# BRCA2 (Breast cancer type 2 susceptibility protein) in Xenopus laevis [A0A1Z1VQU7]

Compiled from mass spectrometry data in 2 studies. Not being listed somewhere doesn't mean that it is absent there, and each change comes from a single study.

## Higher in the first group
- chromatin-bound proteins from sperm chromatin incubated in Xenopus laevis egg extract; UV-C (2000 J/m2) treated vs untreated sperm chromatin, both in mock-depleted extract: 35x (n=4)

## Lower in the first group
- chromatin-bound proteins from sperm chromatin incubated in Xenopus laevis egg extract; Polk depletion vs mock depletion, on UV-C treated sperm chromatin: 1.7x (n=4)

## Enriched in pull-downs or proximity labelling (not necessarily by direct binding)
- antibody pull-downs from Xenopus laevis egg extract; SCAI-N antibody pull-down vs control IgG: 16x (n=4)
- antibody pull-downs from Xenopus laevis egg extract; SCAI-C antibody pull-down vs control IgG: 31x (n=4)